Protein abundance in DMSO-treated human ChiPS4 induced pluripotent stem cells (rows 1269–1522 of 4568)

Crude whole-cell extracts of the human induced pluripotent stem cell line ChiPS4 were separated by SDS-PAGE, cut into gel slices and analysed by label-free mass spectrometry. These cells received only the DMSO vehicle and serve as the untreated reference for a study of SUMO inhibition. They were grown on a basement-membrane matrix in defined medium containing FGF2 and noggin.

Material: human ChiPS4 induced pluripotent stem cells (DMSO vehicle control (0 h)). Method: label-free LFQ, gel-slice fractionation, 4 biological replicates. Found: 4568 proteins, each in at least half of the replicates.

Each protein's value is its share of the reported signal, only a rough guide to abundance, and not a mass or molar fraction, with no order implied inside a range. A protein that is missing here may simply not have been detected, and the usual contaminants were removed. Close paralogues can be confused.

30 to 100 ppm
- AAAS
- AARSD1
- ABHD12
- ACOT9
- ACP1
- AGK
- AGPS
- AGRN
- AHCYL1
- ALDH4A1
- AP1G1
- AP2A2
- AP2M1
- AP3M1
- ARID1A
- ARL1
- ARL2
- ARMC6
- ARPC3
- ASMTL
- ATG3
- ATP5F1D
- ATP5MF-PTCD1
- AURKB
- BAG2
- BAX
- BOLA2
- BOP1
- BPTF
- BRD4
- BUB1B
- CCDC47
- CENPF
- CIRBP
- CLASP1
- CLPX
- CLTA
- COL6A1
- COPS6
- COPS8
- CORO1B
- COX5B
- CPNE1
- CPNE3
- CPOX
- CPSF2
- CSNK1A1
- CSRP2
- CSTF1
- CYB5A
- DAP3
- DDRGK1
- DDT/DDTL
- DDX24
- DDX27
- DDX39A
- DDX50
- DHX36
- DNAJC9
- DPM1
- DRG2
- DSTN
- EEA1
- EIF1B
- EIF2AK2
- EIF2B1
- ELP1
- EML4
- EPCAM
- ESD
- ESRP1
- FADS2
- FANCD2
- FIS1
- FKBP10
- FKBP1A
- GAK
- GFM1
- GLS
- GMDS
- GPS1
- GRPEL1
- GTF2E2
- H0YC42 – Tumor protein D52
- HECTD1
- HGH1
- HLA-C
- HNRNPUL2
- HSPBP1
- HTT
- IDH3A
- IK
- IPO11
- IVD
- JARID2
- KIF2C
- KLC1
- KPNA4
- LBR
- LGALS1
- LIG1
- LRPAP1
- LSM2
- LUC7L3
- LYAR
- LYPLA2
- MGST1
- MGST3
- MPST
- MRPL1
- MRPL15
- MRPL37
- MRPL39
- MTHFD1L
- MYO1B
- NAE1
- NAGK
- NAPA
- NCAPG
- NCBP1
- NCKAP1
- NCLN
- NDUFA10
- NOC4L
- NQO1
- NT5C2
- NUP188
- NUP210
- NUP35
- NUTF2
- OGT
- PACSIN2
- PACSIN3
- PCID2
- PDXK
- PEA15
- PGM2
- PGM3
- PHPT1
- PIK3C2A
- PLCG1
- PLK1
- PLRG1
- POGZ
- POLR2C
- PPP1CB
- PPP1R7
- PPP1R8
- PPP2R5E
- PPP5C
- PPP6C
- PRKAG1
- PRPS1
- PSMB7
- PSME4
- PTGES2
- PTGR1
- PUM1
- PUM3
- PUS1
- PUS7
- PWP2
- PYCR2
- PYM1
- QKI
- QPRT
- RAB14
- RAB18
- RAB3GAP2
- RALA
- RANBP3
- RBM12
- RBM27
- RBM3
- RCN2
- RDH11
- REXO2
- RFC3
- RPA3
- RPL32
- RPL7L1
- RPP30
- RPRD1A
- RPS29
- RPS6KA1
- RRAS2
- SBNO1
- SDCBP
- SEC23A
- SEC23IP
- SEC63
- SERPINB6
- SH3GL1
- SH3GLB2
- SHPK
- SKIC8
- SKP1
- SLC4A7
- SMCHD1
- SNRPB2
- SNU13
- SNX6
- SOD2
- SPAG9
- SPCS2
- SPTLC1
- SRPK1
- SRSF11
- SSR1
- SSR4
- STAG2
- STK26
- STRBP
- SUMO1
- TACC3
- TBCE
- TFAM
- THOC2
- THUMPD1
- TMED9
- TMEM43
- TRA2A
- TRIM24
- TRIP13
- TRMT10C
- TRMT112
- TSFM
- TUBB4A
- TXLNG
- TXNDC17
- U2AF1
- UBA3
- UBE2I
- UBQLN1
- UBTF
- UBXN7
- UNC45A
- USP28
- USP39
- UTP15
- UTP18
- VAPB
- VSNL1
- WASHC4
- WDR3
- WDR5
- WDR82
- XPOT
- YARS2
- ZC3H15
- ZC3HAV1
- ZFR
- ZMYM2
- ZNF207